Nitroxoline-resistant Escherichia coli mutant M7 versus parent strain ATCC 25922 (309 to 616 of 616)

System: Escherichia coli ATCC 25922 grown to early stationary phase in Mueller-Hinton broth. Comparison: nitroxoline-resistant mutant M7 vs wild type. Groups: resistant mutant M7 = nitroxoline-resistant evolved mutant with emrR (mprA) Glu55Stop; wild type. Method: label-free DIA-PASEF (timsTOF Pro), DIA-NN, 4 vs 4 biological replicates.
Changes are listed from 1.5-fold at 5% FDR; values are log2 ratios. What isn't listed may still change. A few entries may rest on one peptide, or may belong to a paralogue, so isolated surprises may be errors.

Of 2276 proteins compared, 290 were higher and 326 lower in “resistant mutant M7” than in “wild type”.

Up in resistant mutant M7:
• truA, tRNA pseudouridine synthase A [P07649] [+0.9]
• rpmF, Large ribosomal subunit protein bL32 [P0A7N4] [+0.9]
• ccmH, Cytochrome c-type biogenesis protein CcmH [P0ABM9] [+0.9]
• thrC, Threonine synthase [P00934] [+0.9]
• ilvD, Dihydroxy-acid dehydratase [P05791] [+0.9]
• fliI, Flagellum-specific ATP synthase [P52612] [+0.9]
• truC, tRNA pseudouridine synthase C [P0AA41] [+0.9]
• betT, High-affinity choline transport protein [P0ABC9] [+0.9]
• yaaA, DNA-binding and peroxide stress resistance protein YaaA [P0A8I3] [+0.9]
• bioD1, ATP-dependent dethiobiotin synthetase BioD 1 [P13000] [+0.8]
• napA, Periplasmic nitrate reductase [P33937] [+0.8]
• cfa, Cyclopropane-fatty-acyl-phospholipid synthase [P0A9H7] [+0.8]
• gadA, Glutamate decarboxylase alpha [P69908] [+0.8]
• mdoD, Glucans biosynthesis protein D [P40120] [+0.8]
• ilvA, L-threonine dehydratase biosynthetic IlvA [P04968] [+0.8]
• sapD, Putrescine export system ATP-binding protein SapD [P0AAH4] [+0.8]
• fliC, Flagellin [P04949] [+0.8]
• artI, Putative ABC transporter arginine-binding protein 2 [P30859] [+0.8]
• rcsC, Sensor histidine kinase RcsC [P0DMC5] [+0.8]
• satP, Succinate-acetate/proton symporter SatP [P0AC98] [+0.8]
• poxB, Pyruvate dehydrogenase [ubiquinone] [P07003] [+0.8]
• ynjB, Protein YnjB [P76223] [+0.8]
• osmY, Osmotically-inducible protein Y [P0AFH8] [+0.8]
• menC, o-succinylbenzoate synthase [P29208] [+0.8]
• oxyR, DNA-binding transcriptional dual regulator OxyR [P0ACQ4] [+0.8]
• lepA, Elongation factor 4 [P60785] [+0.8]
• sdaC, Serine transporter SdaC [P0AAD6] [+0.8]
• menD, 2-succinyl-5-enolpyruvyl-6-hydroxy-3-cyclohexene-1-carboxylate synthase [P17109] [+0.8]
• ilvE, Branched-chain-amino-acid aminotransferase [P0AB80] [+0.8]
• dsbE, Thiol:disulfide interchange protein DsbE [P0AA86] [+0.8]
• mug, G/U mismatch-specific DNA glycosylase [P0A9H1] [+0.8]
• hybO, Hydrogenase-2 small chain [P69741] [+0.8]
• rsmE, Ribosomal RNA small subunit methyltransferase E [P0AGL7] [+0.8]
• amiC, N-acetylmuramoyl-L-alanine amidase AmiC [P63883] [+0.8]
• yihD, Protein YihD [P0ADP9] [+0.8]
• priA, Replication restart protein PriA [P17888] [+0.8]
• yeiP, Elongation factor P-like protein [P0A6N8] [+0.8]
• ygaV, HTH-type transcriptional regulator YgaV [P77295] [+0.8]
• talA, Transaldolase A [P0A867] [+0.8]
• lepB, Signal peptidase I [P00803] [+0.8]
• mlaC, Intermembrane phospholipid transport system binding protein MlaC [P0ADV7] [+0.8]
• rimO, Ribosomal protein uS12 methylthiotransferase RimO [P0AEI4] [+0.8]
• syd, Protein Syd [P0A8U0] [+0.8]
• hisG, ATP phosphoribosyltransferase [P60757] [+0.8]
• ccmF, Cytochrome c-type biogenesis protein CcmF [P33927] [+0.8]
• nudF, ADP-ribose pyrophosphatase [Q93K97] [+0.8]
• yciA, Acyl-CoA thioester hydrolase YciA [P0A8Z0] [+0.8]
• psuK, Pseudouridine kinase [P30235] [+0.8]
• hisF, Imidazole glycerol phosphate synthase subunit HisF [P60664] [+0.8]
• narI, Respiratory nitrate reductase 1 gamma chain [P11350] [+0.8]
• citF, Citrate lyase alpha chain [P75726] [+0.7]
• trmJ, tRNA (cytidine/uridine-2'-O-)-methyltransferase TrmJ [P0AE01] [+0.7]
• fliH, Flagellar assembly protein FliH [P31068] [+0.7]
• smrB, Ribosome rescue factor SmrB [P0A8B2] [+0.7]
• murI, Glutamate racemase [P22634] [+0.7]
• menB, 1,4-dihydroxy-2-naphthoyl-CoA synthase [P0ABU0] [+0.7]
• yfaY, NMN amidohydrolase-like protein YfaY [P77808] [+0.7]
• yqaB, Fructose-1-phosphate phosphatase YqaB [P77475] [+0.7]
• yheS, Probable ATP-binding protein YheS [P63389] [+0.7]
• nrdA, Ribonucleoside-diphosphate reductase 1 subunit alpha [P00452] [+0.7]
• vsr, DNA mismatch endonuclease Vsr [P09184] [+0.7]
• radD, Putative DNA repair helicase RadD [P33919] [+0.7]
• hscB, Co-chaperone protein HscB [P0A6L9] [+0.7]
• napC, Cytochrome c-type protein NapC [P0ABL5] [+0.7]
• smpB, SsrA-binding protein [P0A832] [+0.7]
• pldA, Phospholipase A1 [P0A921] [+0.7]
• truD, tRNA pseudouridine synthase D [Q57261] [+0.7]
• speD, S-adenosylmethionine decarboxylase proenzyme [P0A7F6] [+0.7]
• rhlE, ATP-dependent RNA helicase RhlE [P25888] [+0.7]
• potD, Spermidine/putrescine-binding periplasmic protein [P0AFK9] [+0.7]
• ispG, 4-hydroxy-3-methylbut-2-en-1-yl diphosphate synthase (flavodoxin) [P62620] [+0.7]
• elaB, Protein ElaB [P0AEH5] [+0.7]
• yjjI, Uncharacterized protein YjjI [P37342] [+0.7]
• hisP, Histidine/lysine/arginine/ornithine transport ATP-binding protein HisP [P07109] [+0.7]
• yeiS, Uncharacterized protein YeiS [P64536] [+0.7]
• ubiU, Ubiquinone biosynthesis protein UbiU [P45527] [+0.7]
• mlaF, Intermembrane phospholipid transport system ATP-binding protein MlaF [P63386] [+0.7]
• pgpC, Phosphatidylglycerophosphatase C [P0AD42] [+0.7]
• smrA, Probable DNA endonuclease SmrA [P76053] [+0.7]
• flgH, Flagellar L-ring protein [P0A6S0] [+0.7]
• gadC, Glutamate/gamma-aminobutyrate antiporter [P63235] [+0.7]
• nadK, NAD kinase [P0A7B3] [+0.7]
• ispD, 2-C-methyl-D-erythritol 4-phosphate cytidylyltransferase [Q46893] [+0.7]
• fliS, Flagellar secretion chaperone FliS [P26608] [+0.7]
• sodB, Superoxide dismutase [Fe] [P0AGD3] [+0.7]
• motA, Motility protein A [P09348] [+0.7]
• rpsS, Small ribosomal subunit protein uS19 [P0A7U3] [+0.7]
• crr, PTS system glucose-specific EIIA component [P69783] [+0.7]
• flk, Flagellar regulator flk [P15286] [+0.7]
• sapF, Putrescine export system ATP-binding protein SapF [P0AAH8] [+0.7]
• cobT, Nicotinate-nucleotide--dimethylbenzimidazole phosphoribosyltransferase [P36562] [+0.7]
• ackA, Acetate kinase [P0A6A3] [+0.7]
• narP, Nitrate/nitrite response regulator protein NarP [P31802] [+0.7]
• epmA, Elongation factor P--(R)-beta-lysine ligase [P0A8N7] [+0.7]
• hisC, Histidinol-phosphate aminotransferase [P06986] [+0.7]
• ibaG, Acid stress protein IbaG [P0A9W6] [+0.7]
• trkH, Trk system potassium uptake protein TrkH [P0AFZ7] [+0.7]
• hisD, Histidinol dehydrogenase [P06988] [+0.7]
• cspA, Cold shock protein CspA [P0A9X9] [+0.7]
• nrdB, Ribonucleoside-diphosphate reductase 1 subunit beta [P69924] [+0.7]
• hisB, Histidine biosynthesis bifunctional protein HisB [P06987] [+0.7]
• recJ, Single-stranded-DNA-specific exonuclease RecJ [P21893] [+0.6]
• nfrA, Bacteriophage adsorption protein A [P31600] [+0.6]
• yjcE, Uncharacterized Na(+)/H(+) exchanger YjcE [P32703] [+0.6]
• lpxM, Lipid A biosynthesis myristoyltransferase [P24205] [+0.6]
• rraA, Regulator of ribonuclease activity A [P0A8R0] [+0.6]
• hybE, Hydrogenase-2 operon protein HybE [P0AAN1] [+0.6]
• treR, HTH-type transcriptional regulator TreR [P36673] [+0.6]
• dmsA, Dimethyl sulfoxide reductase DmsA [P18775] [+0.6]
• fis, DNA-binding protein Fis [P0A6R3] [+0.6]
• rodZ, Cytoskeleton protein RodZ [P27434] [+0.6]
• iscX, Protein IscX [P0C0L9] [+0.6]
• ispF, 2-C-methyl-D-erythritol 2,4-cyclodiphosphate synthase [P62617] [+0.6]
• rsfS, Ribosomal silencing factor RsfS [P0AAT6] [+0.6]
• tapT, tRNA-uridine aminocarboxypropyltransferase [Q47319] [+0.6]
• copA, Copper-exporting P-type ATPase [Q59385] [+0.6]
• yjjV, Uncharacterized metal-dependent hydrolase YjjV [P39408] [+0.6]
• acrB, Multidrug efflux pump subunit AcrB [P31224] [+0.6]
• bioD2, ATP-dependent dethiobiotin synthetase BioD 2 [P0A6E9] [+0.6]
• yqgE, UPF0301 protein YqgE [P0A8W5] [+0.6]
• yejL, UPF0352 protein YejL [P0AD24] [+0.6]
• thrA, Bifunctional aspartokinase/homoserine dehydrogenase 1 [P00561] [+0.6]
• glnQ, Glutamine transport ATP-binding protein GlnQ [P10346] [+0.6]
• pssA, CDP-diacylglycerol--serine O-phosphatidyltransferase PssA [P23830] [+0.6]
• sanA, Protein SanA [P0AFY2] [+0.6]
• mnmG, tRNA uridine 5-carboxymethylaminomethyl modification enzyme MnmG [P0A6U3] [+0.6]
• ilvG, Putative acetolactate synthase isozyme 2 large subunit [P0DP89] [+0.6]
• gmk, Guanylate kinase [P60546] [+0.6]
• yqiB, Uncharacterized protein YqiB [P0ADU7] [+0.6]
• mpl, UDP-N-acetylmuramate--L-alanyl-gamma-D-glutamyl-meso-2,6-diaminoheptandioate ligase [P37773] [+0.6]
• hscA, Chaperone protein HscA [P0A6Z1] [+0.6]
• yfcE, Phosphodiesterase YfcE [P67095] [+0.6]
• bglB, 6-phospho-beta-glucosidase BglB [P11988] [+0.6]
• era, GTPase Era [P06616] [+0.6]
• pdeA, Probable cyclic di-GMP phosphodiesterase PdeA [P23842] [+0.6]
• fdx, 2Fe-2S ferredoxin [P0A9R4] [+0.6]
• kbaZ, D-tagatose-1,6-bisphosphate aldolase subunit KbaZ [P0C8K0] [+0.6]
• nhaB, Na(+)/H(+) antiporter NhaB [P0AFA7] [+0.6]
• ydiK, Putative transport protein YdiK [P0AFS7] [+0.6]
• hybB, Probable Ni/Fe-hydrogenase 2 b-type cytochrome subunit [P37180] [+0.6]
• mdlA, Multidrug resistance-like ATP-binding protein MdlA [P77265] [+0.6]

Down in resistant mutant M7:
• iscR, HTH-type transcriptional regulator IscR [P0AGK8] [-1.0]
• sufS, Cysteine desulfurase [P77444] [-1.0]
• wrbA, NAD(P)H dehydrogenase (quinone) [P0A8G6] [-1.0]
• fes, Iron(III) enterobactin esterase [P13039] [-1.0]
• caiC, Crotonobetaine/carnitine--CoA ligase [P31552] [-1.0]
• yfaZ, Outer membrane protein YfaZ [P76471] [-1.0]
• potF, Putrescine-binding periplasmic protein PotF [P31133] [-1.0]
• yciW, Uncharacterized protein YciW [P76035] [-1.0]
• yecN, Inner membrane protein YecN [P64515] [-1.0]
• ytfJ, Uncharacterized protein YtfJ [P39187] [-1.0]
• ghoS, Endoribonuclease antitoxin GhoS [P0AF61] [-1.0]
• mglC, Galactose/methyl galactoside import permease protein MglC [P23200] [-1.0]
• stpA, DNA-binding protein StpA [P0ACG1] [-1.0]
• ydcH, Uncharacterized protein YdcH [P0ACW6] [-1.0]
• ysgA, Putative carboxymethylenebutenolidase [P56262] [-1.0]
• cspD, Cold shock-like protein CspD [P0A968] [-1.0]
• tabA, Toxin-antitoxin biofilm protein TabA [P0AF96] [-1.0]
• nanE, Putative N-acetylmannosamine-6-phosphate 2-epimerase [P0A761] [-1.0]
• ybhS, Probable multidrug ABC transporter permease YbhS [P0AFQ2] [-1.0]
• entA, 2,3-dihydro-2,3-dihydroxybenzoate dehydrogenase [P15047] [-1.0]
• ydiV, Putative anti-FlhC(2)FlhD(4) factor YdiV [P76204] [-1.0]
• araC, Arabinose operon regulatory protein [P0A9E0] [-1.0]
• yhhJ, Inner membrane transport permease YhhJ [P0AGH1] [-1.0]
• rnhB, Ribonuclease HII [P10442] [-1.0]
• garR, 2-hydroxy-3-oxopropionate reductase [P0ABQ2] [-1.0]
• cysC, Adenylyl-sulfate kinase [P0A6J1] [-0.9]
• ydfI, Uncharacterized oxidoreductase YdfI [P77260] [-0.9]
• aroC, Chorismate synthase [P12008] [-0.9]
• gudX, Glucarate dehydratase-related protein [Q46915] [-0.9]
• dhaK, PEP-dependent dihydroxyacetone kinase, dihydroxyacetone-binding subunit DhaK [P76015] [-0.9]
• fetB, Probable iron export permease protein FetB [P77307] [-0.9]
• ilvB, Acetolactate synthase isozyme 1 large subunit [P08142] [-0.9]
• fsaB, Fructose-6-phosphate aldolase 2 [P32669] [-0.9]
• efeO, Iron uptake system component EfeO [P0AB24] [-0.9]
• sodA, Superoxide dismutase [Mn] [P00448] [-0.9]
• yobD, UPF0266 membrane protein YobD [P67601] [-0.9]
• yebY, Uncharacterized protein YebY [P64506] [-0.9]
• fucR, L-fucose operon activator [P0ACK8] [-0.9]
• atpE, ATP synthase subunit c [P68699] [-0.9]
• bcsZ, Endoglucanase [P37651] [-0.9]
• sucB, Dihydrolipoyllysine-residue succinyltransferase component of 2-oxoglutarate dehydrogenase complex [P0AFG6] [-0.9]
• katG, Catalase-peroxidase [P13029] [-0.9]
• qmcA, Protein QmcA [P0AA53] [-0.9]
• ybdF, Uncharacterized protein YbdF [P0AAT2] [-0.9]
• aceA, Isocitrate lyase [P0A9G6] [-0.9]
• adhP, Alcohol dehydrogenase, propanol-preferring [P39451] [-0.9]
• thiM, Hydroxyethylthiazole kinase [P76423] [-0.9]
• argD, Acetylornithine/succinyldiaminopimelate aminotransferase [P18335] [-0.8]
• uidR, HTH-type transcriptional regulator UidR [P0ACT6] [-0.8]
• ydhF, Oxidoreductase YdhF [P76187] [-0.8]
• hydN, Electron transport protein HydN [P0AAK4] [-0.8]
• rsd, Regulator of sigma D [P0AFX4] [-0.8]
• chbA, PTS system N,N'-diacetylchitobiose-specific EIIA component [P69791] [-0.8]
• ynfE, Putative dimethyl sulfoxide reductase chain YnfE [P77374] [-0.8]
• rmf, Ribosome modulation factor [P0AFW2] [-0.8]
• ade, Adenine deaminase [P31441] [-0.8]
• pspE, Thiosulfate sulfurtransferase PspE [P23857] [-0.8]
• bcsC, Cellulose synthase operon protein C [P37650] [-0.8]
• uspC, Universal stress protein C [P46888] [-0.8]
• sthA, Soluble pyridine nucleotide transhydrogenase [P27306] [-0.8]
• nanA, N-acetylneuraminate lyase [P0A6L4] [-0.8]
• nhaA, Na(+)/H(+) antiporter NhaA [P13738] [-0.8]
• tdcB, L-threonine dehydratase catabolic TdcB [P0AGF6] [-0.8]
• glgP, Glycogen phosphorylase [P0AC86] [-0.8]
• melA, Alpha-galactosidase [P06720] [-0.8]
• fdhF, Formate dehydrogenase H [P07658] [-0.8]
• caiB, L-carnitine CoA-transferase [P31572] [-0.8]
• nuoH, NADH-quinone oxidoreductase subunit H [P0AFD4] [-0.8]
• fumC, Fumarate hydratase class II [P05042] [-0.8]
• cdaR, Carbohydrate diacid regulator [P37047] [-0.8]
• uxuB, D-mannonate oxidoreductase [P39160] [-0.8]
• aceB, Malate synthase A [P08997] [-0.8]
• fumA, Fumarate hydratase class I, aerobic [P0AC33] [-0.8]
• lplA, Lipoate-protein ligase A [P32099] [-0.8]
• pdxI, Pyridoxine 4-dehydrogenase [P25906] [-0.8]
• uxuA, Mannonate dehydratase [P24215] [-0.8]
• serA, D-3-phosphoglycerate dehydrogenase [P0A9T0] [-0.8]
• yegD, Uncharacterized chaperone protein YegD [P36928] [-0.8]
• metE, 5-methyltetrahydropteroyltriglutamate--homocysteine methyltransferase [P25665] [-0.8]
• tdcF, Putative reactive intermediate deaminase TdcF [P0AGL2] [-0.8]
• treC, Trehalose-6-phosphate hydrolase [P28904] [-0.7]
• cecR, HTH-type transcriptional dual regulator CecR [P0ACU0] [-0.7]
• ydeN, Uncharacterized sulfatase YdeN [P77318] [-0.7]
• glgB, 1,4-alpha-glucan branching enzyme GlgB [P07762] [-0.7]
• ybhG, UPF0194 membrane protein YbhG [P75777] [-0.7]
• ybhR, Probable multidrug ABC transporter permease YbhR [P0AFP9] [-0.7]
• xylB, Xylulose kinase [P09099] [-0.7]
• mglB, D-galactose/methyl-galactoside binding periplasmic protein MglB [P0AEE5] [-0.7]
• ybhF, Probable multidrug ABC transporter ATP-binding protein YbhF [P0A9U1] [-0.7]
• ucpA, Oxidoreductase UcpA [P37440] [-0.7]
• sucA, 2-oxoglutarate dehydrogenase E1 component [P0AFG3] [-0.7]
• fadJ, Fatty acid oxidation complex subunit alpha [P77399] [-0.7]
• clcA, H(+)/Cl(-) exchange transporter ClcA [P37019] [-0.7]
• uspG, Universal stress protein UP12 [P39177] [-0.7]
• fadI, 3-ketoacyl-CoA thiolase FadI [P76503] [-0.7]
• gstB, Glutathione S-transferase GstB [P0ACA7] [-0.7]
• cpdB, 2',3'-cyclic-nucleotide 2'-phosphodiesterase/3'-nucleotidase [P08331] [-0.7]
• yiiQ, Uncharacterized protein YiiQ [P32160] [-0.7]
• apaG, Protein ApaG [P62672] [-0.7]
• ydcI, Uncharacterized HTH-type transcriptional regulator YdcI [P77171] [-0.7]
• mraY, Phospho-N-acetylmuramoyl-pentapeptide-transferase [P0A6W3] [-0.7]
• cysJ, Sulfite reductase [NADPH] flavoprotein alpha-component [P38038] [-0.7]
• cysD, Sulfate adenylyltransferase subunit 2 [P21156] [-0.7]
• zntA, Zinc/cadmium/lead-transporting P-type ATPase [P37617] [-0.7]
• degP, Periplasmic serine endoprotease DegP [P0C0V0] [-0.7]
• argG, Argininosuccinate synthase [P0A6E4] [-0.7]
• sdhD, Succinate dehydrogenase hydrophobic membrane anchor subunit [P0AC44] [-0.7]
• glcF, Glycolate oxidase iron-sulfur subunit [P52074] [-0.7]
• gltB, Glutamate synthase [NADPH] large chain [P09831] [-0.7]
• xseB, Exodeoxyribonuclease 7 small subunit [P0A8G9] [-0.7]
• cysN, Sulfate adenylyltransferase subunit 1 [P23845] [-0.7]
• fadA, 3-ketoacyl-CoA thiolase FadA [P21151] [-0.7]
• xylR, Xylose operon regulatory protein [P0ACI3] [-0.7]
• galS, HTH-type transcriptional regulator GalS [P25748] [-0.7]
• fdoG, Formate dehydrogenase-O major subunit [P32176] [-0.7]
• yjbR, Uncharacterized protein YjbR [P0AF50] [-0.7]
• glgA, Glycogen synthase [P0A6U8] [-0.7]
• yfeC, Uncharacterized protein YfeC [P0AD37] [-0.7]
• ghxP, Guanine/hypoxanthine permease GhxP [P0AF52] [-0.7]
• rsmH, Ribosomal RNA small subunit methyltransferase H [P60390] [-0.7]
• kduD, 2-dehydro-3-deoxy-D-gluconate 5-dehydrogenase [P37769] [-0.7]
• malY, Protein MalY [P23256] [-0.7]
• yieE, Uncharacterized protein YieE [P0ADM8] [-0.7]
• rstB, Sensor protein RstB [P18392] [-0.7]
• mukE, Chromosome partition protein MukE [P22524] [-0.7]
• gsiC, Glutathione transport system permease protein GsiC [P75798] [-0.7]
• yidE, Putative transport protein YidE [P60872] [-0.7]
• ybcL, UPF0098 protein YbcL [P77368] [-0.7]
• csrD, RNase E specificity factor CsrD [P13518] [-0.7]
• icd, Isocitrate dehydrogenase [NADP] [P08200] [-0.7]
• glpK, Glycerol kinase [P0A6F3] [-0.7]
• yneG, Uncharacterized protein YneG [P76148] [-0.7]
• secG, Protein-export membrane protein SecG [P0AG99] [-0.7]
• yecF, Uncharacterized protein YecF [P0AD07] [-0.6]
• srlB, PTS system glucitol/sorbitol-specific EIIA component [P05706] [-0.6]
• hsdR, Type I restriction enzyme EcoKI endonuclease subunit [P08956] [-0.6]
• lomR, Putative protein LomR [P77184] [-0.6]
• yicH, AsmA family protein YicH [P31433] [-0.6]
• dacC, D-alanyl-D-alanine carboxypeptidase DacC [P08506] [-0.6]
• fetA, Probable iron export ATP-binding protein FetA [P77279] [-0.6]
• bcsB, Cyclic di-GMP-binding protein [P37652] [-0.6]
• glgC, Glucose-1-phosphate adenylyltransferase [P0A6V1] [-0.6]
• zapB, Cell division protein ZapB [P0AF36] [-0.6]
• ymgG, UPF0757 protein YmgG [Q7DFV3] [-0.6]
• rihA, Pyrimidine-specific ribonucleoside hydrolase RihA [P41409] [-0.6]
• ahpF, Alkyl hydroperoxide reductase subunit F [P35340] [-0.6]
• efeB, Deferrochelatase [P31545] [-0.6]
• araH, L-arabinose transport system permease protein AraH [P0AE26] [-0.6]
• gudD, Glucarate dehydratase [P0AES2] [-0.6]
• tehB, Tellurite methyltransferase [P25397] [-0.6]
• moaD, Molybdopterin synthase sulfur carrier subunit [P30748] [-0.6]
• xdhA, Putative xanthine dehydrogenase molybdenum-binding subunit XdhA [Q46799] [-0.6]
• ydhQ, Protein YdhQ [P77552] [-0.6]
• cadA, Inducible lysine decarboxylase [P0A9H3] [-0.6]
• dsdA, D-serine dehydratase [P00926] [-0.6]
• dld, Quinone-dependent D-lactate dehydrogenase [P06149] [-0.6]
• phoU, Phosphate-specific transport system accessory protein PhoU [P0A9K7] [-0.6]
• btsR, Transcriptional regulatory protein BtsR [P0AFT5] [-0.6]
• cbpA, Curved DNA-binding protein [P36659] [-0.6]
• lldR, Putative L-lactate dehydrogenase operon regulatory protein [P0ACL7] [-0.6]
• ppc, Phosphoenolpyruvate carboxylase [P00864] [-0.6]
• hisJ, Histidine-binding periplasmic protein [P0AEU0] [-0.6]
• ycjW, Uncharacterized HTH-type transcriptional regulator YcjW [P77615] [-0.6]
• sdhB, Succinate dehydrogenase iron-sulfur subunit [P07014] [-0.6]
• manZ, PTS system mannose-specific EIID component [P69805] [-0.6]
• bcsQ, Putative cellulose biosynthesis protein BcsQ [P37655] [-0.6]
• prkB, Probable phosphoribulokinase [P0AEX5] [-0.6]